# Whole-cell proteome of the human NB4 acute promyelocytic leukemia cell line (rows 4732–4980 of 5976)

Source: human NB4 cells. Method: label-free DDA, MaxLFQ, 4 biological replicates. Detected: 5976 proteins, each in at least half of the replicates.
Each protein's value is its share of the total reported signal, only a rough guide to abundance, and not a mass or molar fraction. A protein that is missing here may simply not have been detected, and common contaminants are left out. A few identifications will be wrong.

| Rank | Gene name | Abundance (ppm) | Seen in |
| --- | --- | --- | --- |
| 4732 | TSC2 | 8.1 | 4/4 |
| 4733 | MED19 | 8.1 | 3/4 |
| 4734 | MSL1 | 8.1 | 4/4 |
| 4735 | NT5DC3 | 8.1 | 4/4 |
| 4736 | DDB2 | 8.1 | 4/4 |
| 4737 | SNX18 | 8.1 | 4/4 |
| 4738 | PRPF18 | 8.1 | 4/4 |
| 4739 | GALT | 8.1 | 4/4 |
| 4740 | ANKZF1 | 8.1 | 4/4 |
| 4741 | BANP | 8.1 | 4/4 |
| 4742 | DHX57 | 8.1 | 4/4 |
| 4743 | RAB6B | 8.1 | 3/4 |
| 4744 | ATR | 8.1 | 4/4 |
| 4745 | PDCL | 8.1 | 4/4 |
| 4746 | CDC42BPB | 8 | 4/4 |
| 4747 | TRIT1 | 8 | 4/4 |
| 4748 | TAF12 | 8 | 4/4 |
| 4749 | KDM2B | 8 | 4/4 |
| 4750 | BET1 | 8 | 4/4 |
| 4751 | BCL7B | 8 | 4/4 |
| 4752 | MRPL51 | 8 | 4/4 |
| 4753 | ACADS | 8 | 4/4 |
| 4754 | NRROS | 8 | 4/4 |
| 4755 | CCDC82 | 8 | 3/4 |
| 4756 | CCDC158 | 8 | 2/4 |
| 4757 | TAF8 | 8 | 4/4 |
| 4758 | POP7 | 7.9 | 4/4 |
| 4759 | AKT2 | 7.9 | 4/4 |
| 4760 | UXT | 7.9 | 4/4 |
| 4761 | VAMP4 | 7.9 | 4/4 |
| 4762 | MGAT1 | 7.9 | 4/4 |
| 4763 | LRRC58 | 7.9 | 4/4 |
| 4764 | SKAP2 | 7.9 | 4/4 |
| 4765 | TMUB1 | 7.9 | 4/4 |
| 4766 | RBMX2 | 7.9 | 4/4 |
| 4767 | ZNF761 | 7.9 | 3/4 |
| 4768 | GFM2 | 7.9 | 4/4 |
| 4769 | BRAF | 7.9 | 4/4 |
| 4770 | BCL7C | 7.9 | 4/4 |
| 4771 | SLC16A7 | 7.9 | 4/4 |
| 4772 | DGUOK | 7.9 | 4/4 |
| 4773 | ZNF384 | 7.9 | 4/4 |
| 4774 | TJAP1 | 7.9 | 4/4 |
| 4775 | MSL2 | 7.9 | 4/4 |
| 4776 | UBAC2 | 7.9 | 4/4 |
| 4777 | SEC11C | 7.9 | 4/4 |
| 4778 | RGS14 | 7.9 | 4/4 |
| 4779 | UBE2B | 7.8 | 3/4 |
| 4780 | LSM5 | 7.8 | 4/4 |
| 4781 | COMMD6 | 7.8 | 3/4 |
| 4782 | KNL1 | 7.8 | 4/4 |
| 4783 | MPV17 | 7.8 | 3/4 |
| 4784 | ADAM15 | 7.8 | 4/4 |
| 4785 | CTU1 | 7.8 | 4/4 |
| 4786 | ORMDL2 | 7.8 | 4/4 |
| 4787 | ACBD5 | 7.8 | 3/4 |
| 4788 | NRF1 | 7.8 | 4/4 |
| 4789 | TTC5 | 7.8 | 4/4 |
| 4790 | RBM45 | 7.8 | 4/4 |
| 4791 | CIZ1 | 7.7 | 4/4 |
| 4792 | NDUFC1 | 7.7 | 4/4 |
| 4793 | THAP11 | 7.7 | 4/4 |
| 4794 | DIAPH3 | 7.7 | 4/4 |
| 4795 | AMFR | 7.7 | 4/4 |
| 4796 | LAMTOR2 | 7.7 | 4/4 |
| 4797 | PMS1 | 7.7 | 4/4 |
| 4798 | NOTCH1 | 7.7 | 4/4 |
| 4799 | JUP | 7.7 | 4/4 |
| 4800 | ERCC1 | 7.7 | 4/4 |
| 4801 | CCDC90B | 7.7 | 4/4 |
| 4802 | TRAM1 | 7.7 | 4/4 |
| 4803 | ISCA2 | 7.7 | 4/4 |
| 4804 | NXF3 | 7.7 | 4/4 |
| 4805 | BLOC1S1 | 7.7 | 4/4 |
| 4806 | SFXN2 | 7.7 | 4/4 |
| 4807 | PDCD2L | 7.7 | 4/4 |
| 4808 | ACAD8 | 7.7 | 4/4 |
| 4809 | NMNAT1 | 7.7 | 4/4 |
| 4810 | NEPRO | 7.7 | 4/4 |
| 4811 | ALG2 | 7.7 | 4/4 |
| 4812 | KDM4A | 7.7 | 4/4 |
| 4813 | HAUS5 | 7.6 | 4/4 |
| 4814 | HDAC7 | 7.6 | 4/4 |
| 4815 | MIS12 | 7.6 | 4/4 |
| 4816 | TMEM179B | 7.6 | 2/4 |
| 4817 | PAPOLG | 7.6 | 4/4 |
| 4818 | USP13 | 7.6 | 4/4 |
| 4819 | ABI3 | 7.6 | 3/4 |
| 4820 | ATXN3 | 7.6 | 4/4 |
| 4821 | TTC38 | 7.6 | 4/4 |
| 4822 | POLR3D | 7.6 | 4/4 |
| 4823 | YES1 | 7.6 | 4/4 |
| 4824 | ZNF800 | 7.6 | 4/4 |
| 4825 | SMG9 | 7.6 | 4/4 |
| 4826 | RNF169 | 7.6 | 4/4 |
| 4827 | SPHK2 | 7.6 | 4/4 |
| 4828 | MRPS18C | 7.6 | 3/4 |
| 4829 | CARD19 | 7.6 | 4/4 |
| 4830 | EFR3A | 7.6 | 4/4 |
| 4831 | CHST12 | 7.6 | 3/4 |
| 4832 | UBE2C | 7.6 | 4/4 |
| 4833 | NPRL2 | 7.5 | 3/4 |
| 4834 | HAUS8 | 7.5 | 4/4 |
| 4835 | DGKA | 7.5 | 4/4 |
| 4836 | UBL7 | 7.5 | 3/4 |
| 4837 | CSNK1G2 | 7.5 | 4/4 |
| 4838 | CIB1 | 7.5 | 3/4 |
| 4839 | MPDU1 | 7.5 | 3/4 |
| 4840 | POLR3F | 7.5 | 4/4 |
| 4841 | SNX20 | 7.5 | 4/4 |
| 4842 | CASP7 | 7.5 | 4/4 |
| 4843 | ZNHIT3 | 7.5 | 4/4 |
| 4844 | ZFYVE19 | 7.5 | 4/4 |
| 4845 | SLC5A6 | 7.5 | 4/4 |
| 4846 | NSMCE4A | 7.5 | 4/4 |
| 4847 | AFG1L | 7.5 | 2/4 |
| 4848 | PALM | 7.5 | 4/4 |
| 4849 | DERPC | 7.4 | 4/4 |
| 4850 | HIGD2A | 7.4 | 3/4 |
| 4851 | PARP4 | 7.4 | 4/4 |
| 4852 | ATPAF1 | 7.4 | 4/4 |
| 4853 | FYTTD1 | 7.4 | 4/4 |
| 4854 | CEP57 | 7.4 | 3/4 |
| 4855 | LDLR | 7.4 | 4/4 |
| 4856 | MOB3A | 7.4 | 4/4 |
| 4857 | CHAC2 | 7.4 | 4/4 |
| 4858 | GTF2A1 | 7.4 | 3/4 |
| 4859 | NCOA2 | 7.4 | 4/4 |
| 4860 | PTPMT1 | 7.4 | 4/4 |
| 4861 | GRK6 | 7.4 | 4/4 |
| 4862 | SRXN1 | 7.4 | 4/4 |
| 4863 | TMEM245 | 7.4 | 4/4 |
| 4864 | PIK3R2 | 7.4 | 4/4 |
| 4865 | NDUFA11 | 7.4 | 4/4 |
| 4866 | TAF1 | 7.4 | 3/4 |
| 4867 | CLK1 | 7.4 | 4/4 |
| 4868 | ERI3 | 7.3 | 4/4 |
| 4869 | POLR2L | 7.3 | 4/4 |
| 4870 | DAG1 | 7.3 | 4/4 |
| 4871 | PPFIBP1 | 7.3 | 4/4 |
| 4872 | CLN6 | 7.3 | 3/4 |
| 4873 | BOLA3 | 7.3 | 4/4 |
| 4874 | SEMA7A | 7.3 | 3/4 |
| 4875 | PPOX | 7.3 | 4/4 |
| 4876 | FNDC3A | 7.3 | 4/4 |
| 4877 | CHCHD1 | 7.3 | 4/4 |
| 4878 | CDH13 | 7.3 | 2/4 |
| 4879 | SPATS2 | 7.3 | 4/4 |
| 4880 | MID1IP1 | 7.3 | 4/4 |
| 4881 | ING1 | 7.3 | 4/4 |
| 4882 | BLOC1S3 | 7.2 | 3/4 |
| 4883 | ENAH | 7.2 | 4/4 |
| 4884 | HDAC10 | 7.2 | 4/4 |
| 4885 | SETDB1 | 7.2 | 4/4 |
| 4886 | UCKL1 | 7.2 | 4/4 |
| 4887 | C15orf39 | 7.2 | 4/4 |
| 4888 | MAN1B1 | 7.2 | 4/4 |
| 4889 | RAB24 | 7.2 | 4/4 |
| 4890 | SP110 | 7.2 | 4/4 |
| 4891 | MED11 | 7.2 | 3/4 |
| 4892 | LPCAT4 | 7.2 | 4/4 |
| 4893 | GPS2 | 7.2 | 4/4 |
| 4894 | CD58 | 7.2 | 2/4 |
| 4895 | ATAD3B | 7.2 | 4/4 |
| 4896 | YIPF5 | 7.2 | 4/4 |
| 4897 | TLR9 | 7.2 | 3/4 |
| 4898 | KANSL3 | 7.1 | 4/4 |
| 4899 | ARL2 | 7.1 | 4/4 |
| 4900 | PIK3CB | 7.1 | 4/4 |
| 4901 | XPNPEP3 | 7.1 | 4/4 |
| 4902 | PDK3 | 7.1 | 4/4 |
| 4903 | SETD7 | 7.1 | 4/4 |
| 4904 | CDC20 | 7.1 | 4/4 |
| 4905 | NPC1 | 7.1 | 4/4 |
| 4906 | KLC2 | 7.1 | 4/4 |
| 4907 | ODF2 | 7.1 | 4/4 |
| 4908 | TPMT | 7.1 | 4/4 |
| 4909 | DHX40 | 7.1 | 4/4 |
| 4910 | EEF1AKMT1 | 7.1 | 4/4 |
| 4911 | TXNIP | 7.1 | 4/4 |
| 4912 | CDIPT | 7.1 | 4/4 |
| 4913 | RIGI | 7.1 | 4/4 |
| 4914 | CANT1 | 7.1 | 4/4 |
| 4915 | IER3IP1 | 7 | 4/4 |
| 4916 | BIRC5 | 7 | 4/4 |
| 4917 | ZC3H7B | 7 | 4/4 |
| 4918 | CDK6 | 7 | 4/4 |
| 4919 | MFN1 | 7 | 4/4 |
| 4920 | TRPV2 | 7 | 4/4 |
| 4921 | RUFY3 | 7 | 3/4 |
| 4922 | MGRN1 | 7 | 4/4 |
| 4923 | KLC4 | 7 | 4/4 |
| 4924 | RMND1 | 7 | 4/4 |
| 4925 | HMG20B | 7 | 4/4 |
| 4926 | RRM2B | 7 | 4/4 |
| 4927 | FBRS | 7 | 4/4 |
| 4928 | MXRA7 | 7 | 4/4 |
| 4929 | GMEB1 | 7 | 4/4 |
| 4930 | NAPRT | 7 | 4/4 |
| 4931 | VPS13D | 7 | 4/4 |
| 4932 | PPFIBP2 | 7 | 4/4 |
| 4933 | D2HGDH | 6.9 | 4/4 |
| 4934 | ATF7IP | 6.9 | 4/4 |
| 4935 | PATJ | 6.9 | 3/4 |
| 4936 | ZZEF1 | 6.9 | 4/4 |
| 4937 | ZDHHC3 | 6.9 | 4/4 |
| 4938 | PRORP | 6.9 | 4/4 |
| 4939 | MCRIP2 | 6.9 | 4/4 |
| 4940 | B3GALT6 | 6.9 | 4/4 |
| 4941 | CCDC61 | 6.9 | 4/4 |
| 4942 | SAC3D1 | 6.9 | 4/4 |
| 4943 | SCAP | 6.9 | 2/4 |
| 4944 | PLEKHA2 | 6.9 | 4/4 |
| 4945 | ZDHHC5 | 6.9 | 4/4 |
| 4946 | G6PC3 | 6.9 | 2/4 |
| 4947 | OBI1 | 6.8 | 3/4 |
| 4948 | RAD54L2 | 6.8 | 4/4 |
| 4949 | GTPBP6 | 6.8 | 4/4 |
| 4950 | HAUS4 | 6.8 | 4/4 |
| 4951 | STX17 | 6.8 | 4/4 |
| 4952 | ARL8A | 6.8 | 3/4 |
| 4953 | ZNF593 | 6.8 | 4/4 |
| 4954 | SENP6 | 6.8 | 4/4 |
| 4955 | ELF2 | 6.8 | 4/4 |
| 4956 | SASS6 | 6.8 | 4/4 |
| 4957 | SGO2 | 6.8 | 2/4 |
| 4958 | GLTP | 6.8 | 4/4 |
| 4959 | GON7 | 6.8 | 4/4 |
| 4960 | MEN1 | 6.8 | 4/4 |
| 4961 | BARD1 | 6.8 | 4/4 |
| 4962 | CIAO2A | 6.8 | 4/4 |
| 4963 | PARP2 | 6.8 | 4/4 |
| 4964 | ATP13A3 | 6.7 | 4/4 |
| 4965 | WT1 | 6.7 | 4/4 |
| 4966 | SLC35F6 | 6.7 | 4/4 |
| 4967 | FAM120B | 6.7 | 4/4 |
| 4968 | SLC30A7 | 6.7 | 3/4 |
| 4969 | ZNF512B | 6.7 | 4/4 |
| 4970 | PSMG4 | 6.7 | 4/4 |
| 4971 | CACUL1 | 6.7 | 4/4 |
| 4972 | DENND4A | 6.7 | 4/4 |
| 4973 | TANK | 6.7 | 4/4 |
| 4974 | RNF138 | 6.7 | 4/4 |
| 4975 | ZNF687 | 6.7 | 4/4 |
| 4976 | MCRS1 | 6.7 | 3/4 |
| 4977 | FARS2 | 6.7 | 4/4 |
| 4978 | ADAP1 | 6.7 | 4/4 |
| 4979 | OTUD5 | 6.7 | 4/4 |
| 4980 | AP5Z1 | 6.7 | 4/4 |